Title: Osteoblastic versus osteolytic prostate cancer metastases in human lumbar vertebral bone

Prostate cancer metastasises mainly to bone, particularly the axial skeleton, where lesions are predominantly osteoblastic (sclerotic), with excess, disorganised new bone formation, often mixed with osteolytic features that destroy bone. Lumbar vertebral specimens from men who died with prostate cancer bone metastasis were classed by lesion type. Cancellous bone sections were formalin-fixed, decalcified and paraffin-embedded, and proteins were measured with isobaric tags. Osteoblastic lesions are compared here with osteolytic ones.

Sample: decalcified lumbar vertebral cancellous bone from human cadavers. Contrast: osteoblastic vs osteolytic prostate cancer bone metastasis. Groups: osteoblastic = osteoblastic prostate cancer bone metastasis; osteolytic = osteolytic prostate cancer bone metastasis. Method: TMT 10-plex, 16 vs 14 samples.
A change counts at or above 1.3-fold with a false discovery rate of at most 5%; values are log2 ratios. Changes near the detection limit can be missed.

Of 434 proteins tested, 58 were higher and 86 lower in “osteoblastic” than in “osteolytic”.

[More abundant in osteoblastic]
symbol,protein,log2_ratio,consistent_replicates,q
IBSP,Integrin-binding sialoprotein,+3.3,16/16,2e-10
SPP1,Osteopontin,+2.2,16/16,5e-06
AHSG,Alpha-2-HS-glycoprotein,+1.8,16/16,3e-05
CLEC11A,C-type lectin domain family 11 member A,+1.8,14/14,8e-07
CYP27C1,Cytochrome P450 27C1,+1.6,9/9,0.01
CRP,C-reactive protein,+1.6,15/16,0.0003
COL2A1,Collagen alpha-1(II) chain,+1.6,15/16,0.01
SPARC,SPARC,+1.5,16/16,0.0001
CHGA,Chromogranin-A,+1.3,8/9,0.02
OMD,Osteomodulin,+1.3,16/16,6e-05
F2,Prothrombin,+1.3,16/16,0.0005
MEPE,Matrix extracellular phosphoglycoprotein,+1.2,14/14,0.001
SRPX,Sushi repeat-containing protein SRPX,+1.2,8/9,0.004
SERPINF1,Pigment epithelium-derived factor,+1.1,16/16,0.0005
C1QA,Complement C1q subcomponent subunit A,+1.1,11/11,0.0002
IGFBP1,Insulin-like growth factor-binding protein 1,+1.0,11/11,0.004
KNG1,Kininogen-1,+1.0,15/16,0.004
BGN,Biglycan,+1.0,16/16,0.002
DCN,Decorin,+1.0,16/16,9e-05
ALB,Albumin,+0.9,14/16,0.01
F9,Coagulation factor IX,+0.9,16/16,0.008
COL1A1,Collagen alpha-1(I) chain,+0.9,15/16,0.05
COL11A1,Collagen alpha-1(XI) chain,+0.9,16/16,0.01
PROC,Vitamin K-dependent protein C,+0.9,16/16,0.005
CD9,CD9 antigen,+0.9,14/14,7e-06
IGFBP5,Insulin-like growth factor-binding protein 5,+0.9,15/16,0.001
KLK3,Prostate-specific antigen,+0.8,13/16,0.01
COL12A1,Collagen alpha-1(XII) chain,+0.8,13/16,0.003
MGP,Matrix Gla protein,+0.8,16/16,0.01
LUM,Lumican,+0.8,16/16,0.001
VTN,Vitronectin,+0.8,14/16,0.04
HPX,Hemopexin,+0.7,16/16,0.003
TPI1,Triosephosphate isomerase,+0.7,14/16,0.002
COL3A1,Collagen alpha-1(III) chain,+0.7,16/16,0.05
CHAD,Chondroadherin,+0.7,14/16,0.05
PRELP,Prolargin,+0.7,12/16,0.02
SERPINA1,Alpha-1-antitrypsin,+0.7,13/16,0.05
TTR,Transthyretin,+0.7,14/14,0.0003
KRT19,"Keratin, type I cytoskeletal 19",+0.7,14/16,0.01
C1QC,Complement C1q subcomponent subunit C,+0.6,15/16,0.03
THBS1,Thrombospondin-1,+0.6,14/16,0.001
CLU,Clusterin,+0.6,14/16,0.007
PYGB,"Glycogen phosphorylase, brain form",+0.6,7/9,0.03
PDIA4,Protein disulfide-isomerase A4,+0.6,15/16,0.002
ANP32A,Acidic leucine-rich nuclear phosphoprotein 32 family member A,+0.6,13/16,0.006
OLFML3,Olfactomedin-like protein 3,+0.5,9/9,0.05
PGK1,Phosphoglycerate kinase 1,+0.5,13/16,0.04
PCOLCE,Procollagen C-endopeptidase enhancer 1,+0.5,12/14,0.02
NPM1,Nucleophosmin,+0.5,13/16,0.02
OGN,Mimecan,+0.5,13/16,0.009
NDRG1,Protein NDRG1,+0.4,12/14,0.005
FMOD,Fibromodulin,+0.4,9/9,0.02
NCL,Nucleolin,+0.4,14/16,0.01
NME2,Nucleoside diphosphate kinase B,+0.4,14/16,0.02
GPI,Glucose-6-phosphate isomerase,+0.4,14/16,0.05
TNC,Tenascin,+0.4,15/16,0.02
ECHS1,"Enoyl-CoA hydratase, mitochondrial",+0.4,13/16,0.03
POSTN,Periostin,+0.4,14/16,0.03

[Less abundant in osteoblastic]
gene_name,protein_name,log2_ratio,consistent_replicates,q
PRTN3,Myeloblastin,-3.5,15/16,3e-06
H1-2,Histone H1.2,-2.4,9/9,0.001
ELANE,Neutrophil elastase,-2.1,14/16,4e-05
CTSG,Cathepsin G,-1.9,14/16,0.0001
S100A8,Protein S100-A8,-1.9,14/16,0.0007
S100A9,Protein S100-A9,-1.8,14/16,0.0007
AZU1,Azurocidin,-1.6,9/11,0.001
MPO,Myeloperoxidase,-1.4,16/16,1e-05
H1-5,Histone H1.5,-1.3,14/14,0.0005
SLC4A1,Band 3 anion transport protein,-1.3,15/16,7e-06
H1-3,Histone H1.3,-1.3,10/10,0.02
EPX,Eosinophil peroxidase,-1.2,11/11,8e-05
TUBA4A,Tubulin alpha-4A chain,-1.2,16/16,8e-07
EIF3A,Eukaryotic translation initiation factor 3 subunit A,-1.2,9/9,1e-05
DEFA1,Neutrophil defensin 1,-1.2,14/16,0.01
PDXK,Pyridoxal kinase,-1.1,9/9,2e-05
H1-4,Histone H1.4,-1.1,14/16,0.009
TGM2,Protein-glutamine gamma-glutamyltransferase 2,-1.1,14/16,8e-05
PSMD2,26S proteasome non-ATPase regulatory subunit 2,-1.0,14/14,2e-06
CA1,Carbonic anhydrase 1,-1.0,15/16,0.01
GNAI2,Guanine nucleotide-binding protein G(i) subunit alpha-2,-0.9,11/11,0.0005
ATP5PO,"ATP synthase peripheral stalk subunit OSCP, mitochondrial",-0.9,15/16,0.0002
PRDX2,Peroxiredoxin-2,-0.9,15/16,8e-05
RPL13A,Large ribosomal subunit protein uL13,-0.9,14/14,0.0004
S100A12,Protein S100-A12,-0.9,9/11,0.01
ESYT1,Extended synaptotagmin-1,-0.9,14/14,8e-05
SERPINB1,Leukocyte elastase inhibitor,-0.9,10/11,0.02
LAMP2,Lysosome-associated membrane glycoprotein 2,-0.8,14/16,0.0006
RPN1,Dolichyl-diphosphooligosaccharide--protein glycosyltransferase subunit 1,-0.8,15/16,8e-05
HBD,Hemoglobin subunit delta,-0.8,15/16,0.0006
LCP1,Plastin-2,-0.8,16/16,0.0002
APOB,Apolipoprotein B-100,-0.8,9/9,8e-05
RPL6,Large ribosomal subunit protein eL6,-0.8,13/14,0.0003
PPP2R1B,Serine/threonine-protein phosphatase 2A 65 kDa regulatory subunit A beta isoform,-0.8,10/11,0.003
RPL7,Large ribosomal subunit protein uL30,-0.8,14/14,0.002
RPL15,Large ribosomal subunit protein eL15,-0.8,15/16,0.008
TPM3,Tropomyosin alpha-3 chain,-0.8,16/16,1e-05
HNRNPH3,Heterogeneous nuclear ribonucleoprotein H3,-0.8,16/16,1e-05
PSME2,Proteasome activator complex subunit 2,-0.8,14/16,0.0002
FABP4,"Fatty acid-binding protein, adipocyte",-0.8,9/11,0.05
RPL14,Large ribosomal subunit protein eL14,-0.8,14/16,0.002
NONO,Non-POU domain-containing octamer-binding protein,-0.7,15/16,0.0001
TLN1,Talin-1,-0.7,15/16,0.0008
HBB,Hemoglobin subunit beta,-0.7,15/16,0.02
BLVRB,Flavin reductase (NADPH),-0.7,15/16,0.0005
H2BC13,Histone H2B type 1-L,-0.7,14/16,0.04
HNRNPA2B1,Heterogeneous nuclear ribonucleoproteins A2/B1,-0.7,16/16,9e-05
HNRNPL,Heterogeneous nuclear ribonucleoprotein L,-0.7,11/11,0.003
RPL35A,Large ribosomal subunit protein eL33,-0.7,14/14,0.02
RPN2,Dolichyl-diphosphooligosaccharide--protein glycosyltransferase subunit 2,-0.7,14/16,0.002
SNRPD3,Small nuclear ribonucleoprotein Sm D3,-0.7,14/16,0.001
HSPG2,Basement membrane-specific heparan sulfate proteoglycan core protein,-0.7,9/9,0.002
PARP1,Poly [ADP-ribose] polymerase 1,-0.7,9/9,0.002
KPNB1,Importin subunit beta-1,-0.7,16/16,1e-05
FTL,Ferritin light chain,-0.7,13/16,0.03
PHB2,Prohibitin-2,-0.7,15/16,0.002
DYNC1H1,Cytoplasmic dynein 1 heavy chain 1,-0.6,16/16,4e-05
ANXA6,Annexin A6,-0.6,10/11,0.02
CCT2,T-complex protein 1 subunit beta,-0.6,16/16,4e-05
IQGAP1,Ras GTPase-activating-like protein IQGAP1,-0.6,16/16,0.0001
EIF4A1,Eukaryotic initiation factor 4A-I,-0.6,15/16,0.0002
RPL4,Large ribosomal subunit protein uL4,-0.6,14/16,0.009
VPS35,Vacuolar protein sorting-associated protein 35,-0.6,9/9,0.02
PDIA6,Protein disulfide-isomerase A6,-0.6,15/16,0.004
DDOST,Dolichyl-diphosphooligosaccharide--protein glycosyltransferase 48 kDa subunit,-0.6,14/14,0.002
AP2B1,AP-2 complex subunit beta,-0.6,9/9,0.0004
PSMC4,26S proteasome regulatory subunit 6B,-0.6,9/9,0.0005
RPL18,Large ribosomal subunit protein eL18,-0.6,13/16,0.03
RPL7A,Large ribosomal subunit protein eL8,-0.6,14/16,0.001
TUBB,Tubulin beta chain,-0.6,15/16,0.006
RPL27A,Large ribosomal subunit protein uL15,-0.6,13/14,0.004
SND1,Staphylococcal nuclease domain-containing protein 1,-0.5,10/11,0.02
PHB1,Prohibitin 1,-0.5,14/16,0.006
CAPNS1,Calpain small subunit 1,-0.5,16/16,0.0001
LMNB1,Lamin-B1,-0.5,13/16,0.02
PSAP,Prosaposin,-0.5,9/12,0.04
DHX9,ATP-dependent RNA helicase A,-0.5,15/16,0.002
PRKDC,DNA-dependent protein kinase catalytic subunit,-0.5,10/14,0.005
AP1B1,AP-1 complex subunit beta-1,-0.5,9/9,0.02
HSD17B4,Peroxisomal multifunctional enzyme type 2,-0.5,14/14,6e-05
SEPTIN2,Septin-2,-0.5,14/14,0.0001
DDX17,Probable ATP-dependent RNA helicase DDX17,-0.4,15/16,0.01
RPL9,Large ribosomal subunit protein uL6,-0.4,11/14,0.02
LRPPRC,"Leucine-rich PPR motif-containing protein, mitochondrial",-0.4,10/11,0.03
PGD,"6-phosphogluconate dehydrogenase, decarboxylating",-0.4,15/16,0.02
PDCD6IP,Programmed cell death 6-interacting protein,-0.4,9/9,0.01

Osteoblastic lesions have more non-collagenous bone matrix proteins: bone sialoprotein, osteopontin, MEPE, osteomodulin, SPARC and small leucine-rich proteoglycans. Prostate-specific antigen and chromogranin-A are also higher, which points to tumour cells in these lesions. Lower levels of neutrophil granule proteins (proteinase 3, elastase, cathepsin G, azurocidin, S100A8/A9) and red cell proteins mostly mean there is less haematopoietic marrow in sclerotic bone, so much of this contrast reflects a change in tissue composition rather than altered expression within cells.